== Protein content of untreated mouse bEnd.3 brain endothelial cells (rows 1–243 of 5116) ==

bEnd.3 is an immortalized mouse brain microvascular endothelial cell line. It is widely used as a simple in vitro model of the blood–brain barrier. Here the cells were grown to confluence in serum-containing medium and lysed whole in RIPA buffer, with no treatment.

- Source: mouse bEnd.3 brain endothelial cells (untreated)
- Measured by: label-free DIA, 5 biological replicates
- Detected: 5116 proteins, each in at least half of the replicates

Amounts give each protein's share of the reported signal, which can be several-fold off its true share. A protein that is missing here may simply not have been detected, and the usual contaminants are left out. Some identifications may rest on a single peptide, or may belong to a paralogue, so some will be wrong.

- Actg1 – Actin, cytoplasmic 2	3.4%
- Tuba1c – Tubulin alpha-1C chain	1%
- Pkm – Pyruvate kinase PKM	0.96%
- Cfl1 – Cofilin-1	0.85%
- Rtn4 – Reticulon-4	0.78%
- Gapdh – Glyceraldehyde-3-phosphate dehydrogenase	0.78%
- Eef1a1 – Elongation factor 1-alpha 1	0.74%
- Hsp90ab1 – Heat shock protein HSP 90-beta	0.73%
- Ppia – Peptidyl-prolyl cis-trans isomerase A	0.66%
- Mdh2 – Malate dehydrogenase, mitochondrial	0.59%
- Actn1 – Alpha-actinin-1	0.55%
- Gsto1 – Glutathione S-transferase omega-1	0.54%
- Anxa2 – Annexin A2	0.54%
- Pfn1 – Profilin-1	0.53%
- Rdx – Radixin	0.53%
- Actb – Actin, cytoplasmic 1	0.51%
- Rps27a – Ubiquitin-ribosomal protein eS31 fusion protein	0.5%
- H1-3 – Histone H1.3	0.5%
- Eef2 – Elongation factor 2	0.5%
- Tubb4b – Tubulin beta-4B chain	0.47%
- Hspa8 – Heat shock cognate 71 kDa protein	0.46%
- Tpm3 – Tropomyosin alpha-3 chain	0.44%
- Hsp90b1 – Endoplasmin	0.42%
- Nme1 – Nucleoside diphosphate kinase A	0.42%
- Atp5f1a – ATP synthase F(1) complex subunit alpha, mitochondrial	0.4%
- Eef1g – Elongation factor 1-gamma	0.36%
- Ptma – Prothymosin alpha	0.35%
- Calm1/Calm2/Calm3 – Calmodulin-1	0.34%
- Pdia3 – Protein disulfide-isomerase A3	0.34%
- Slc25a5 – ADP/ATP translocase 2	0.33%
- Rps18 – Small ribosomal subunit protein uS13	0.33%
- Anxa3 – Annexin A3	0.33%
- Anxa5 – Annexin A5	0.32%
- Ran – GTP-binding nuclear protein Ran	0.32%
- Vcp – Transitional endoplasmic reticulum ATPase	0.32%
- Esd – S-formylglutathione hydrolase	0.31%
- Aldoa – Fructose-bisphosphate aldolase A	0.3%
- Myh10 – Myosin-10	0.29%
- Myl6 – Myosin light polypeptide 6	0.27%
- Hspa5 – Endoplasmic reticulum chaperone BiP	0.27%
- Tubb5 – Tubulin beta-5 chain	0.27%
- Prdx6 – Peroxiredoxin-6	0.27%
- Prdx1 – Peroxiredoxin-1	0.27%
- Rps28 – Small ribosomal subunit protein eS28	0.26%
- Ldha – L-lactate dehydrogenase A chain	0.25%
- Rplp2 – Large ribosomal subunit protein P2	0.25%
- Hnrnpa2b1 – Heterogeneous nuclear ribonucleoproteins A2/B1	0.25%
- Calr – Calreticulin	0.25%
- Mif – Macrophage migration inhibitory factor	0.25%
- Sod1 – Superoxide dismutase [Cu-Zn]	0.24%
- Rplp1 – Large ribosomal subunit protein P1	0.24%
- H1-4 – Histone H1.4	0.24%
- Pebp1 – Phosphatidylethanolamine-binding protein 1	0.24%
- Eno1 – Alpha-enolase	0.24%
- Nme2 – Nucleoside diphosphate kinase B	0.24%
- Rpl4 – Large ribosomal subunit protein uL4	0.24%
- Tpm4 – Tropomyosin alpha-4 chain	0.23%
- Ywhag – 14-3-3 protein gamma	0.23%
- Rpsa – Small ribosomal subunit protein uS2	0.23%
- Atp5f1b – ATP synthase F(1) complex catalytic subunit beta, mitochondrial	0.23%
- Txn – Thioredoxin	0.22%
- Pgk1 – Phosphoglycerate kinase 1	0.21%
- Cs – Citrate synthase, mitochondrial	0.21%
- Hnrnpu – Heterogeneous nuclear ribonucleoprotein U	0.21%
- Slc25a4 – ADP/ATP translocase 1	0.21%
- Myh11 – Myosin-11	0.2%
- Slc25a3 – Solute carrier family 25 member 3	0.2%
- Pdia6 – Protein disulfide-isomerase A6	0.2%
- Rpl27a – Large ribosomal subunit protein uL15	0.2%
- Coro1c – Coronin-1C	0.19%
- Plec – Plectin	0.19%
- Rps16 – Small ribosomal subunit protein uS9	0.19%
- Ywhaz – 14-3-3 protein zeta/delta	0.19%
- Eif4a2 – Eukaryotic initiation factor 4A-II	0.19%
- Acta2/Actg2 – Actin, aortic smooth muscle	0.19%
- Hnrnpk – Heterogeneous nuclear ribonucleoprotein K	0.19%
- Aldh2 – Aldehyde dehydrogenase, mitochondrial	0.18%
- Rpl14 – Large ribosomal subunit protein eL14	0.18%
- Capg – Macrophage-capping protein	0.18%
- Myl12b – Myosin regulatory light chain 12B	0.18%
- Ywhae – 14-3-3 protein epsilon	0.18%
- Serpinh1 – Serpin H1	0.18%
- Arhgdia – Rho GDP-dissociation inhibitor 1	0.18%
- Rpl18 – Large ribosomal subunit protein eL18	0.18%
- Tmsb10 – Thymosin beta-10	0.18%
- Ddx17 – Probable ATP-dependent RNA helicase DDX17	0.18%
- Anxa1 – Annexin A1	0.18%
- H1-5 – Histone H1.5	0.18%
- Msn – Moesin	0.17%
- Pcbp2 – Poly(rC)-binding protein 2	0.17%
- Myh9 – Myosin-9	0.17%
- Tubb2a – Tubulin beta-2A chain	0.17%
- Hspe1 – 10 kDa heat shock protein, mitochondrial	0.17%
- Pgam1 – Phosphoglycerate mutase 1	0.17%
- Clic1 – Chloride intracellular channel protein 1	0.17%
- Rps3 – Small ribosomal subunit protein uS3	0.16%
- Eef1d – Elongation factor 1-delta	0.16%
- Rpl6 – Large ribosomal subunit protein eL6	0.16%
- Rps25 – Small ribosomal subunit protein eS25	0.16%
- Rps4x – Small ribosomal subunit protein eS4	0.16%
- Rps6 – Small ribosomal subunit protein eS6	0.15%
- Rps7 – Small ribosomal subunit protein eS7	0.15%
- Flnb – Filamin-B	0.15%
- Rpl13 – Large ribosomal subunit protein eL13	0.15%
- Ehd2 – EH domain-containing protein 2	0.15%
- Rpl31 – Large ribosomal subunit protein eL31	0.15%
- Cyb5r3 – NADH-cytochrome b5 reductase 3	0.15%
- Flna – Filamin-A	0.15%
- Lcp1 – Plastin-2	0.15%
- Rab1a – Ras-related protein Rab-1A	0.15%
- Prdx5 – Peroxiredoxin-5, mitochondrial	0.15%
- Mapk3 – Mitogen-activated protein kinase 3	0.15%
- Prdx2 – Peroxiredoxin-2	0.15%
- Tpi1 – Triosephosphate isomerase	0.14%
- Rps12 – Small ribosomal subunit protein eS12	0.14%
- Rpl30 – Large ribosomal subunit protein eL30	0.14%
- Ywhaq – 14-3-3 protein theta	0.14%
- Tuba4a – Tubulin alpha-4A chain	0.14%
- Vat1 – Synaptic vesicle membrane protein VAT-1 homolog	0.14%
- Pdlim1 – PDZ and LIM domain protein 1	0.14%
- Rps9 – Small ribosomal subunit protein uS4	0.14%
- Rplp0 – Large ribosomal subunit protein uL10	0.14%
- Pcbp1 – Poly(rC)-binding protein 1	0.14%
- Cav1 – Caveolin-1	0.14%
- Rack1 – Small ribosomal subunit protein RACK1	0.13%
- Got2 – Aspartate aminotransferase, mitochondrial	0.13%
- Arf1 – ADP-ribosylation factor 1	0.13%
- Rps2 – Small ribosomal subunit protein uS5	0.13%
- Taldo1 – Transaldolase	0.13%
- Hnrnph1 – Heterogeneous nuclear ribonucleoprotein H	0.13%
- Cct3 – T-complex protein 1 subunit gamma	0.13%
- Ehd4 – EH domain-containing protein 4	0.13%
- Hnrnpm – Heterogeneous nuclear ribonucleoprotein M	0.13%
- Cltc – Clathrin heavy chain 1	0.13%
- Hspa4 – Heat shock 70 kDa protein 4	0.13%
- Rpl12 – Large ribosomal subunit protein uL11	0.13%
- Ephx1 – Epoxide hydrolase 1	0.12%
- Rps14 – Small ribosomal subunit protein uS11	0.12%
- Ncl – Nucleolin	0.12%
- Rps10 – Small ribosomal subunit protein eS10	0.12%
- Rpl23 – Large ribosomal subunit protein uL14	0.12%
- Wdr1 – WD repeat-containing protein 1	0.12%
- Tagln2 – Transgelin-2	0.12%
- Rps3a – Small ribosomal subunit protein eS1	0.12%
- Uba1 – Ubiquitin-like modifier-activating enzyme 1	0.12%
- Calu – Calumenin	0.12%
- Cavin1 – Caveolae-associated protein 1	0.12%
- Rpl27 – Large ribosomal subunit protein eL27	0.12%
- Rpl11 – Large ribosomal subunit protein uL5	0.12%
- Hspa9 – Stress-70 protein, mitochondrial	0.11%
- Acp6 – Lysophosphatidic acid phosphatase type 6	0.11%
- Rab11a – Ras-related protein Rab-11A	0.11%
- Fkbp1a – Peptidyl-prolyl cis-trans isomerase FKBP1A	0.11%
- Cct5 – T-complex protein 1 subunit epsilon	0.11%
- Hspd1 – 60 kDa heat shock protein, mitochondrial	0.11%
- Rac1 – Ras-related C3 botulinum toxin substrate 1	0.11%
- Eppk1 – Epiplakin	0.11%
- Cct8 – T-complex protein 1 subunit theta	0.11%
- S100a11 – Protein S100-A11	0.1%
- Icam2 – Intercellular adhesion molecule 2	0.1%
- Cdc42 – Cell division control protein 42 homolog	0.1%
- Ube2n – Ubiquitin-conjugating enzyme E2 N	0.1%
- Gdi2 – Rab GDP dissociation inhibitor beta	0.1%
- Eef1b – Elongation factor 1-beta	0.1%
- Rps13 – Small ribosomal subunit protein uS15	0.1%
- Kpnb1 – Importin subunit beta-1	0.1%
- S100a6 – Protein S100-A6	0.1%
- Rpl22 – Large ribosomal subunit protein eL22	0.1%
- Cct2 – T-complex protein 1 subunit beta	0.1%
- Rps5 – Small ribosomal subunit protein uS7	0.1%
- Lrrc59 – Leucine-rich repeat-containing protein 59	0.1%
- Ddx3x – ATP-dependent RNA helicase DDX3X	0.1%
- Txnrd1 – Thioredoxin reductase 1, cytoplasmic	0.099%
- Hspa1l – Heat shock 70 kDa protein 1-like	0.099%
- Stip1 – Stress-induced-phosphoprotein 1	0.099%
- Set – Protein SET	0.098%
- Gnb2 – Guanine nucleotide-binding protein G(I)/G(S)/G(T) subunit beta-2	0.097%
- Atp5mf – ATP synthase F(0) complex subunit f, mitochondrial	0.097%
- Ywhah – 14-3-3 protein eta	0.097%
- Psap – Prosaposin	0.097%
- Akr1a1 – Aldo-keto reductase family 1 member A1	0.097%
- Vim – Vimentin	0.096%
- Rpl26 – Large ribosomal subunit protein uL24	0.096%
- Rpl15 – Large ribosomal subunit protein eL15	0.095%
- Canx – Calnexin	0.094%
- Eif5a – Eukaryotic translation initiation factor 5A-1	0.094%
- Psmd11 – 26S proteasome non-ATPase regulatory subunit 11	0.093%
- Cnn3 – Calponin-3	0.092%
- Eftud2 – 116 kDa U5 small nuclear ribonucleoprotein component	0.091%
- H1-2 – Histone H1.2	0.091%
- Mtap – S-methyl-5'-thioadenosine phosphorylase	0.091%
- Rpl13a – Large ribosomal subunit protein uL13	0.09%
- Nap1l1 – Nucleosome assembly protein 1-like 1	0.09%
- Eif4a1 – Eukaryotic initiation factor 4A-I	0.09%
- Rps19 – Small ribosomal subunit protein eS19	0.09%
- Gnai2 – Guanine nucleotide-binding protein G(i) subunit alpha-2	0.09%
- Actn4 – Alpha-actinin-4	0.089%
- Sh3bgrl – Adapter Sh3bgrl	0.089%
- Serbp1 – SERPINE1 mRNA-binding protein 1	0.089%
- Hnrnpa3 – Heterogeneous nuclear ribonucleoprotein A3	0.088%
- Lasp1 – LIM and SH3 domain protein 1	0.088%
- Phgdh – D-3-phosphoglycerate dehydrogenase	0.088%
- Rhoc – Rho-related GTP-binding protein RhoC	0.087%
- Rps8 – Small ribosomal subunit protein eS8	0.087%
- Hint1 – Adenosine 5'-monophosphoramidase HINT1	0.087%
- Pabpc1 – Polyadenylate-binding protein 1	0.087%
- Mcam – Cell surface glycoprotein MUC18	0.087%
- Nedd4 – E3 ubiquitin-protein ligase NEDD4	0.086%
- Rpn1 – Dolichyl-diphosphooligosaccharide--protein glycosyltransferase subunit 1	0.086%
- Npm1 – Nucleophosmin	0.086%
- Actr1a – Alpha-centractin	0.085%
- Myof – Myoferlin	0.085%
- Rab7a – Ras-related protein Rab-7a	0.085%
- Rpl17 – Large ribosomal subunit protein uL22	0.085%
- Rpl18a – Large ribosomal subunit protein eL20	0.084%
- Hadhb – Trifunctional enzyme subunit beta, mitochondrial	0.084%
- Cct7 – T-complex protein 1 subunit eta	0.084%
- Tufm – Elongation factor Tu, mitochondrial	0.084%
- Naca – Nascent polypeptide-associated complex subunit alpha, muscle-specific form	0.084%
- Cct4 – T-complex protein 1 subunit delta	0.083%
- Ptbp1 – Polypyrimidine tract-binding protein 1	0.083%
- Pecam1 – Platelet endothelial cell adhesion molecule	0.083%
- Tcp1 – T-complex protein 1 subunit alpha	0.083%
- Cnbp – CCHC-type zinc finger nucleic acid binding protein	0.083%
- Fus – RNA-binding protein FUS	0.083%
- Hnrnpa1 – Heterogeneous nuclear ribonucleoprotein A1	0.082%
- Psma7 – Proteasome subunit alpha type-7	0.082%
- Rps21 – Small ribosomal subunit protein eS21	0.082%
- Rps11 – Small ribosomal subunit protein uS17	0.082%
- Pa2g4 – Proliferation-associated protein 2G4	0.082%
- Abracl – Costars family protein ABRACL	0.081%
- Rpl7 – Large ribosomal subunit protein uL30	0.081%
- P4hb – Protein disulfide-isomerase	0.08%
- Rps20 – Small ribosomal subunit protein uS10	0.08%
- Tln1 – Talin-1	0.08%
- Itgb1 – Integrin beta-1	0.08%
- Arpc4 – Actin-related protein 2/3 complex subunit 4	0.08%
- Rars1 – Arginine--tRNA ligase, cytoplasmic	0.079%
- Vars1 – Valine--tRNA ligase	0.079%
- Atp5mg – ATP synthase F(0) complex subunit g, mitochondrial	0.079%
- Rpl28 – Large ribosomal subunit protein eL28	0.079%
- Eif3a – Eukaryotic translation initiation factor 3 subunit A	0.078%
- Prep – Prolyl endopeptidase	0.078%

Cytoskeletal proteins lead the list, including cytoplasmic actin, cofilin, profilin, alpha-actinin-1 and radixin, alongside translation elongation factors, chaperones and glycolytic enzymes. Annexins A2, A3 and A5 are also among the more abundant proteins, which fits a cultured endothelial cell.